Title: Lamin A/C (LMNA), Felis catus

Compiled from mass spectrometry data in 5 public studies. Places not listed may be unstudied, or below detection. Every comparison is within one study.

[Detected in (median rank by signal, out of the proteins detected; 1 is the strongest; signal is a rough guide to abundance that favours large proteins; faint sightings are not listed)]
• renal medulla; rank 63 of 2400 (1 study)
• renal cortex; rank 72 of 2600 (1 study)
• heart; rank 72 of 530 (1 study)
• connective tissue; rank 180 of 1800 (1 study)
• brain; rank 200 of 1300 (1 study)
• oocytes; rank 340 of 3200 (1 study)
• adipose tissue; rank 170 of 350 (1 study)
• skeletal muscle; rank 630 of 2100 (1 study)